== Yersinia pestis Anaerobic glycerol-3-phosphate dehydrogenase subunit A (glpA) ==

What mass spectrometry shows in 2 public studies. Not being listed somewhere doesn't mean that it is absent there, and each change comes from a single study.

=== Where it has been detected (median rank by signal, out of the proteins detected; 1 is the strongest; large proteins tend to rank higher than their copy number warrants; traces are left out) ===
- cultured cells: rank 1000 of 1600 (1 study)

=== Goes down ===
- Yersinia pestis KIM10+ grown in LB broth at 21 °C to mid-exponential phase; hdfR deletion vs wild type, grown at 21 °C: 3.6x (n=5)
- Yersinia pestis KIM10+ grown in LB broth at 37 °C to mid-exponential phase; hdfR deletion vs wild type, grown at 37 °C: 2.5x (n=5)